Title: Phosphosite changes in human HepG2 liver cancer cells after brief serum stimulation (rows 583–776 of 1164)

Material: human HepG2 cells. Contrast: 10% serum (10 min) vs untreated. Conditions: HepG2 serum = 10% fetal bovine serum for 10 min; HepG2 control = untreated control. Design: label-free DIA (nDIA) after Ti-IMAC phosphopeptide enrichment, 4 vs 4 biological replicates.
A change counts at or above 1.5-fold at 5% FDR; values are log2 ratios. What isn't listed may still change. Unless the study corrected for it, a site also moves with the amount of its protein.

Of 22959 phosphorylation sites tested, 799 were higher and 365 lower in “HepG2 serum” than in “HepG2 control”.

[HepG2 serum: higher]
- BRCA2 S3319, Breast cancer type 2 susceptibility protein [P51587]: +2.1, 4/4 agree
- HECTD1 S1345, E3 ubiquitin-protein ligase HECTD1 [Q9ULT8]: +2.1, 4/4 agree
- FAM193A S642, Protein FAM193A [P78312]: +2.1, 4/4 agree
- ZFYVE16 S939, Zinc finger FYVE domain-containing protein 16 [Q7Z3T8]: +2.1, 4/4 agree
- ZFPM1 S768, Zinc finger protein ZFPM1 [Q8IX07]: +2.1, 4/4 agree
- NEK9 T333, Serine/threonine-protein kinase Nek9 [Q8TD19]: +2.1, 4/4 agree
- CHEK1 S280, Serine/threonine-protein kinase Chk1 [O14757]: +2.1, 4/4 agree
- WDR62 T50, WD repeat-containing protein 62 [O43379]: +2.0, 4/4 agree
- PHACTR4 S339, Phosphatase and actin regulator 4 [Q8IZ21]: +2.0, 4/4 agree
- SLTM S789, SAFB-like transcription modulator [Q9NWH9]: +2.0, 4/4 agree
- RAB3GAP1 S379, Rab3 GTPase-activating protein catalytic subunit [Q15042]: +2.0, 4/4 agree
- FRS2 S327, Fibroblast growth factor receptor substrate 2 [Q8WU20]: +2.0, 4/4 agree
- ZNF267 S105, Zinc finger protein 267 [Q14586]: +2.0, 4/4 agree
- USP8 S452, Ubiquitin carboxyl-terminal hydrolase 8 [P40818]: +2.0, 4/4 agree
- PRRC2B S166, Protein PRRC2B [Q5JSZ5]: +2.0, 4/4 agree
- DDX17 S571, Probable ATP-dependent RNA helicase DDX17 [Q92841]: +2.0, 4/4 agree
- CDC25C T48, M-phase inducer phosphatase 3 [P30307]: +2.0, 4/4 agree
- IRS1 S616, Insulin receptor substrate 1 [P35568]: +2.0, 4/4 agree
- MACROH2A2 S209, Core histone macro-H2A.2 [Q9P0M6]: +2.0, 4/4 agree
- TCF20 S1259, Transcription factor 20 [Q9UGU0]: +2.0, 4/4 agree
- ARHGEF28 S588, Rho guanine nucleotide exchange factor 28 [Q8N1W1]: +2.0, 4/4 agree
- SENP2 S333, Sentrin-specific protease 2 [Q9HC62]: +2.0, 4/4 agree
- RIPK2 S393, Receptor-interacting serine/threonine-protein kinase 2 [O43353]: +2.0, 4/4 agree
- DDI2 S194, Protein DDI1 homolog 2 [Q5TDH0]: +2.0, 4/4 agree
- RANBP3 S126, Ran-binding protein 3 [Q9H6Z4]: +2.0, 4/4 agree
- RAF1 S29, RAF proto-oncogene serine/threonine-protein kinase [P04049]: +2.0, 4/4 agree
- RAPH1 S853, Ras-associated and pleckstrin homology domains-containing protein 1 [Q70E73]: +1.9, 4/4 agree
- TULP4 S1343, Tubby-related protein 4 [Q9NRJ4]: +1.9, 4/4 agree
- MEX3C T541, RNA-binding E3 ubiquitin-protein ligase MEX3C [Q5U5Q3]: +1.9, 4/4 agree
- SLC9A1 S703, Sodium/hydrogen exchanger 1 [P19634]: +1.9, 4/4 agree
- INPPL1 S1176, Phosphatidylinositol 3,4,5-trisphosphate 5-phosphatase 2 [O15357]: +1.9, 4/4 agree
- STMN1 S31, Stathmin [P16949]: +1.9, 4/4 agree
- GRAMD2B S44, GRAM domain-containing protein 2B [Q96HH9]: +1.9, 4/4 agree
- PRKAB2 S204, 5'-AMP-activated protein kinase subunit beta-2 [O43741]: +1.9, 4/4 agree
- BAHD1 S121, Bromo adjacent homology domain-containing 1 protein [Q8TBE0]: +1.9, 4/4 agree
- ITPRID2 S1152, Protein ITPRID2 [P28290]: +1.9, 4/4 agree
- ZC3H13 S1364, Zinc finger CCCH domain-containing protein 13 [Q5T200]: +1.9, 4/4 agree
- MRTFA S511, Myocardin-related transcription factor A [Q969V6]: +1.9, 4/4 agree
- SHANK2 S499, SH3 and multiple ankyrin repeat domains protein 2 [Q9UPX8]: +1.9, 4/4 agree
- ASAP3 Y733, Arf-GAP with SH3 domain, ANK repeat and PH domain-containing protein 3 [Q8TDY4]: +1.9, 4/4 agree
- INPP5D S1085, Phosphatidylinositol 3,4,5-trisphosphate 5-phosphatase 1 [Q92835]: +1.9, 4/4 agree
- CD2AP S86, CD2-associated protein [Q9Y5K6]: +1.9, 4/4 agree
- IRS1 S527, Insulin receptor substrate 1 [P35568]: +1.8, 4/4 agree
- GAB2 S264, GRB2-associated-binding protein 2 [Q9UQC2]: +1.8, 4/4 agree
- SH3BP4 S42, SH3 domain-binding protein 4 [Q9P0V3]: +1.8, 4/4 agree
- RHBDF2 S328, Inactive rhomboid protein 2 [Q6PJF5]: +1.8, 4/4 agree
- NUP214 S610, Nuclear pore complex protein Nup214 [P35658]: +1.8, 4/4 agree
- ATXN1L S62, Ataxin-1-like [P0C7T5]: +1.8, 4/4 agree
- IQSEC1 S107, IQ motif and SEC7 domain-containing protein 1 [Q6DN90]: +1.8, 4/4 agree
- ECI1 S279, Enoyl-CoA delta isomerase 1, mitochondrial [P42126]: +1.8, 4/4 agree
- RAI1 T1068, Retinoic acid-induced protein 1 [Q7Z5J4]: +1.8, 4/4 agree
- PJA2 S323, E3 ubiquitin-protein ligase Praja-2 [O43164]: +1.8, 4/4 agree
- UBFD1 T215, Ubiquitin domain-containing protein UBFD1 [O14562]: +1.8, 4/4 agree
- PLPP6 S26, Polyisoprenoid diphosphate/phosphate phosphohydrolase PLPP6 [Q8IY26]: +1.8, 4/4 agree
- PPP1R12A S507, Protein phosphatase 1 regulatory subunit 12A [O14974]: +1.8, 4/4 agree
- ARHGEF12 S1288, Rho guanine nucleotide exchange factor 12 [Q9NZN5]: +1.8, 4/4 agree
- ARHGAP17 S808, Rho GTPase-activating protein 17 [Q68EM7]: +1.8, 4/4 agree
- MAP2K5 S311, Dual specificity mitogen-activated protein kinase kinase 5 [Q13163]: +1.8, 4/4 agree
- UBFD1 Y222, Ubiquitin domain-containing protein UBFD1 [O14562]: +1.8, 4/4 agree
- MTUS1 S199, Microtubule-associated tumor suppressor 1 [Q9ULD2]: +1.8, 4/4 agree
- PAK1 S204, Serine/threonine-protein kinase PAK 1 [Q13153]: +1.8, 4/4 agree
- CNST S436, Consortin [Q6PJW8]: +1.8, 4/4 agree
- KANK2 S540, KN motif and ankyrin repeat domain-containing protein 2 [Q63ZY3]: +1.8, 4/4 agree
- ADAM17 T735, Disintegrin and metalloproteinase domain-containing protein 17 [P78536]: +1.8, 4/4 agree
- PHLDB3 T499, Pleckstrin homology-like domain family B member 3 [Q6NSJ2]: +1.8, 4/4 agree
- ZFP36L2 S265, mRNA decay activator protein ZFP36L2 [P47974]: +1.7, 4/4 agree
- NHSL1 S639, NHS-like protein 1 [Q5SYE7]: +1.7, 4/4 agree
- RAVER1 S524, Ribonucleoprotein PTB-binding 1 [Q8IY67]: +1.7, 4/4 agree
- AKAP13 S1507, A-kinase anchor protein 13 [Q12802]: +1.7, 4/4 agree
- ERBB2 T701, Receptor tyrosine-protein kinase erbB-2 [P04626]: +1.7, 4/4 agree
- RTKN S520, Rhotekin [Q9BST9]: +1.7, 4/4 agree
- DDX20 S500, Probable ATP-dependent RNA helicase DDX20 [Q9UHI6]: +1.7, 4/4 agree
- BCR S823, Breakpoint cluster region protein [P11274]: +1.7, 4/4 agree
- HEATR3 T340, HEAT repeat-containing protein 3 [Q7Z4Q2]: +1.7, 4/4 agree
- ARHGAP5 S1202, Rho GTPase-activating protein 5 [Q13017]: +1.7, 4/4 agree
- STK11IP S773, Serine/threonine-protein kinase 11-interacting protein [Q8N1F8]: +1.7, 4/4 agree
- AHCTF1 S2063, Protein ELYS [Q8WYP5]: +1.7, 4/4 agree
- MAPK7 Y221, Mitogen-activated protein kinase 7 [Q13164]: +1.7, 4/4 agree
- MAPK1 Y187, Mitogen-activated protein kinase 1 [P28482]: +1.7, 4/4 agree
- WIZ S983, Protein Wiz [O95785]: +1.7, 4/4 agree
- RANBP2 S1715, E3 SUMO-protein ligase RanBP2 [P49792]: +1.7, 4/4 agree
- RANBP2 S1656, E3 SUMO-protein ligase RanBP2 [P49792]: +1.7, 4/4 agree
- RANBP2 S1597, E3 SUMO-protein ligase RanBP2 [P49792]: +1.7, 4/4 agree
- LIFR S1044, Leukemia inhibitory factor receptor [P42702]: +1.7, 4/4 agree
- AUP1 T367, Lipid droplet-regulating VLDL assembly factor AUP1 [Q9Y679]: +1.7, 4/4 agree
- NDRG1 S342, Protein NDRG1 [Q92597]: +1.7, 4/4 agree
- SOS1 S1137, Son of sevenless homolog 1 [Q07889]: +1.7, 4/4 agree
- MAPRE1 S155, Microtubule-associated protein RP/EB family member 1 [Q15691]: +1.7, 4/4 agree
- SOS1 S1134, Son of sevenless homolog 1 [Q07889]: +1.7, 4/4 agree
- RAB11FIP5 S395, Rab11 family-interacting protein 5 [Q9BXF6]: +1.7, 4/4 agree
- ARFGAP2 S334, ADP-ribosylation factor GTPase-activating protein 2 [Q8N6H7]: +1.7, 4/4 agree
- LUZP1 S820, Leucine zipper protein 1 [Q86V48]: +1.7, 4/4 agree
- MTSS2 S601, Protein MTSS 2 [Q765P7]: +1.7, 4/4 agree
- GAB1 S551, GRB2-associated-binding protein 1 [Q13480]: +1.7, 4/4 agree
- IRAK1 S131, Interleukin-1 receptor-associated kinase 1 [P51617]: +1.7, 4/4 agree
- PKP2 T263, Plakophilin-2 [Q99959]: +1.6, 4/4 agree
- KIF16B S1172, Kinesin-like protein KIF16B [Q96L93]: +1.6, 4/4 agree
- SRCIN1 S513, SRC kinase signaling inhibitor 1 [Q9C0H9]: +1.6, 4/4 agree
- GIGYF1 S28, GRB10-interacting GYF protein 1 [O75420]: +1.6, 4/4 agree
- KAT6A S941, Histone acetyltransferase KAT6A [Q92794]: +1.6, 4/4 agree
- GIT2 S510, ARF GTPase-activating protein GIT2 [Q14161]: +1.6, 4/4 agree
- ARHGAP5 S1124, Rho GTPase-activating protein 5 [Q13017]: +1.6, 4/4 agree
- TSC2 T1462, Tuberin [P49815]: +1.6, 4/4 agree
- ZC3H11A S290, Zinc finger CCCH domain-containing protein 11A [O75152]: +1.6, 4/4 agree
- AHNAK S3426, Neuroblast differentiation-associated protein AHNAK [Q09666]: +1.6, 4/4 agree
- ARFIP2 S72, Arfaptin-2 [P53365]: +1.6, 4/4 agree
- DGCR2 S381, Integral membrane protein DGCR2/IDD [P98153]: +1.6, 4/4 agree
- TBC1D2B S316, TBC1 domain family member 2B [Q9UPU7]: +1.6, 4/4 agree
- PFKFB2 S483, 6-phosphofructo-2-kinase/fructose-2,6-bisphosphatase 2 [O60825]: +1.6, 4/4 agree
- RANBP2 S1773, E3 SUMO-protein ligase RanBP2 [P49792]: +1.6, 4/4 agree
- DUSP16 S501, Dual specificity protein phosphatase 16 [Q9BY84]: +1.6, 4/4 agree
- ARAP1 S1435, Arf-GAP with Rho-GAP domain, ANK repeat and PH domain-containing protein 1 [Q96P48]: +1.6, 4/4 agree
- TMEM51 T234, Transmembrane protein 51 [Q9NW97]: +1.6, 4/4 agree
- ABCC4 S655, ATP-binding cassette sub-family C member 4 [O15439]: +1.6, 4/4 agree
- STAU2 S440, Double-stranded RNA-binding protein Staufen homolog 2 [Q9NUL3]: +1.6, 4/4 agree
- FAM171A1 T412, Protein FAM171A1 [Q5VUB5]: +1.6, 4/4 agree
- CDKL5 S407, Cyclin-dependent kinase-like 5 [O76039]: +1.6, 4/4 agree
- RETREG3 T10, Reticulophagy regulator 3 [Q86VR2]: +1.6, 4/4 agree
- PDCD6IP S103, Programmed cell death 6-interacting protein [Q8WUM4]: +1.5, 4/4 agree
- PPP6R1 S726, Serine/threonine-protein phosphatase 6 regulatory subunit 1 [Q9UPN7]: +1.5, 4/4 agree

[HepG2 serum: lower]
- ARHGEF18 S1299, Rho guanine nucleotide exchange factor 18 [Q6ZSZ5]: -1.1, 4/4 agree
- PHF8 S880, Histone lysine demethylase PHF8 [Q9UPP1]: -1.1, 4/4 agree
- KIDINS220 S1718, Kinase D-interacting substrate of 220 kDa [Q9ULH0]: -1.1, 4/4 agree
- SOS1 S1265, Son of sevenless homolog 1 [Q07889]: -1.1, 4/4 agree
- ITPR1 S1598, Inositol 1,4,5-trisphosphate-gated calcium channel ITPR1 [Q14643]: -1.1, 4/4 agree
- DDX3X S606, ATP-dependent RNA helicase DDX3X [O00571]: -1.1, 4/4 agree
- ARHGAP21 S703, Rho GTPase-activating protein 21 [Q5T5U3]: -1.0, 4/4 agree
- TBC1D4 S754, TBC1 domain family member 4 [O60343]: -1.0, 4/4 agree
- DDB2 S24, DNA damage-binding protein 2 [Q92466]: -1.0, 4/4 agree
- ATF7 S44, Cyclic AMP-dependent transcription factor ATF-7 [P17544]: -1.0, 4/4 agree
- CAP2 S312, Adenylyl cyclase-associated protein 2 [P40123]: -1.0, 4/4 agree
- TRIO S2508, Triple functional domain protein [O75962]: -1.0, 4/4 agree
- USP32 S1372, Ubiquitin carboxyl-terminal hydrolase 32 [Q8NFA0]: -1.0, 4/4 agree
- NOLC1 T607 and/or T610, Nucleolar and coiled-body phosphoprotein 1 [Q14978]: -1.0, 4/4 agree
- SPTAN1 S1031, Spectrin alpha chain, non-erythrocytic 1 [Q13813]: -1.0, 4/4 agree
- NOS3 S56, Nitric oxide synthase 3 [P29474]: -1.0, 4/4 agree
- HIVEP1 S681, Zinc finger protein 40 [P15822]: -1.0, 4/4 agree
- ESS2 T450, Splicing factor ESS-2 homolog [Q96DF8]: -1.0, 4/4 agree
- SPTBN1 S2169, Spectrin beta chain, non-erythrocytic 1 [Q01082]: -1.0, 4/4 agree
- LUZP1 S440, Leucine zipper protein 1 [Q86V48]: -1.0, 4/4 agree
- KLC4 S566, Kinesin light chain 4 [Q9NSK0]: -1.0, 4/4 agree
- RPP38 S253, Ribonuclease P protein subunit p38 [P78345]: -0.9, 4/4 agree
- TCOF1 S503, Treacle protein [Q13428]: -0.9, 4/4 agree
- NIFK T223, MKI67 FHA domain-interacting nucleolar phosphoprotein [Q9BYG3]: -0.9, 4/4 agree
- MED1 S1021, Mediator of RNA polymerase II transcription subunit 1 [Q15648]: -0.9, 4/4 agree
- CABLES1 S73, CDK5 and ABL1 enzyme substrate 1 [Q8TDN4]: -0.9, 4/4 agree
- DAPK1 S696, Death-associated protein kinase 1 [P53355]: -0.9, 4/4 agree
- EP400 S1728, E1A-binding protein p400 [Q96L91]: -0.9, 4/4 agree
- KPNA6 S6, Importin subunit alpha-7 [O60684]: -0.9, 4/4 agree
- ADCY9 S610, Adenylate cyclase type 9 [O60503]: -0.9, 4/4 agree
- CTTN T323, Src substrate cortactin [Q14247]: -0.9, 4/4 agree
- FYTTD1 S16, UAP56-interacting factor [Q96QD9]: -0.9, 4/4 agree
- KANK1 Y324, KN motif and ankyrin repeat domain-containing protein 1 [Q14678]: -0.8, 4/4 agree
- FAM171A1 S644, Protein FAM171A1 [Q5VUB5]: -0.8, 4/4 agree
- SH3PXD2A S1043, SH3 and PX domain-containing protein 2A [Q5TCZ1]: -0.8, 4/4 agree
- STIM2 S609, Stromal interaction molecule 2 [Q9P246]: -0.8, 4/4 agree
- MTMR2 S58, Phosphatidylinositol-3,5-bisphosphate 3-phosphatase MTMR2 [Q13614]: -0.8, 4/4 agree
- FOXK1 S468, Forkhead box protein K1 [P85037]: -0.8, 4/4 agree
- BRSK2 S393, Serine/threonine-protein kinase BRSK2 [Q8IWQ3]: -0.8, 4/4 agree
- FAM171A1 S460, Protein FAM171A1 [Q5VUB5]: -0.8, 4/4 agree
- KSR1 T274, Kinase suppressor of Ras 1 [Q8IVT5]: -0.8, 4/4 agree
- NRBP1 S2, Nuclear receptor-binding protein [Q9UHY1]: -0.8, 4/4 agree
- HMGB2 S137, High mobility group protein B2 [P26583]: -0.8, 4/4 agree
- PHLDB1 S1017, Pleckstrin homology-like domain family B member 1 [Q86UU1]: -0.8, 4/4 agree
- EEF2K S396, Eukaryotic elongation factor 2 kinase [O00418]: -0.8, 4/4 agree
- RASAL2 S758, Ras GTPase-activating protein nGAP [Q9UJF2]: -0.8, 4/4 agree
- IRS1 S323, Insulin receptor substrate 1 [P35568]: -0.8, 4/4 agree
- ABCC2 S283, ATP-binding cassette sub-family C member 2 [Q92887]: -0.7, 4/4 agree
- PITPNM2 S1277, Membrane-associated phosphatidylinositol transfer protein 2 [Q9BZ72]: -0.7, 4/4 agree
- FAM171A1 S544, Protein FAM171A1 [Q5VUB5]: -0.7, 4/4 agree
- BAIAP2L2 S461, BAR/IMD domain-containing adapter protein 2-like 2 [Q6UXY1]: -0.7, 4/4 agree
- TNKS1BP1 S494, 182 kDa tankyrase-1-binding protein [Q9C0C2]: -0.7, 4/4 agree
- SMARCA4 S323, SWI/SNF-related matrix-associated actin-dependent regulator of chromatin subfamily A member 4 [P51532]: -0.7, 4/4 agree
- ABL2 S817, Tyrosine-protein kinase ABL2 [P42684]: -0.7, 4/4 agree
- FHIP1B S859, FHF complex subunit HOOK-interacting protein 1B [Q8N612]: -0.7, 4/4 agree
- AFDN S1501, Afadin [P55196]: -0.7, 4/4 agree
- MGRN1 S515, E3 ubiquitin-protein ligase MGRN1 [O60291]: -0.7, 4/4 agree
- ACAP2 S521, Arf-GAP with coiled-coil, ANK repeat and PH domain-containing protein 2 [Q15057]: -0.7, 4/4 agree
- CAMSAP3 S1070, Calmodulin-regulated spectrin-associated protein 3 [Q9P1Y5]: -0.7, 4/4 agree
- LIMA1 S369, LIM domain and actin-binding protein 1 [Q9UHB6]: -0.7, 4/4 agree
- PARVA S19, Alpha-parvin [Q9NVD7]: -0.7, 4/4 agree
- RICTOR S1591, Rapamycin-insensitive companion of mTOR [Q6R327]: -0.7, 4/4 agree
- ULK1 S469, Serine/threonine-protein kinase ULK1 [O75385]: -0.7, 4/4 agree
- ITSN2 S210, Intersectin-2 [Q9NZM3]: -0.7, 4/4 agree
- C1orf226 S47, Uncharacterized protein C1orf226 [A1L170]: -0.7, 4/4 agree
- ELMO2 S523, Engulfment and cell motility protein 2 [Q96JJ3]: -0.6, 4/4 agree
- SRRM2 S783, Serine/arginine repetitive matrix protein 2 [Q9UQ35]: -0.6, 4/4 agree
- BOK S8, Bcl-2-related ovarian killer protein [Q9UMX3]: -0.6, 4/4 agree
- SLC7A2 S646, Cationic amino acid transporter 2 [P52569]: -0.6, 4/4 agree
- VAMP5 S41, Vesicle-associated membrane protein 5 [O95183]: -0.6, 4/4 agree
- FOXO3 S7, Forkhead box protein O3 [O43524]: -0.6, 4/4 agree
- PAPOLA S537, Poly(A) polymerase alpha [P51003]: -0.6, 4/4 agree
- SEC16A S29, Protein transport protein Sec16A [O15027]: -0.6, 4/4 agree
- AKAP13 S2720, A-kinase anchor protein 13 [Q12802]: -0.6, 4/4 agree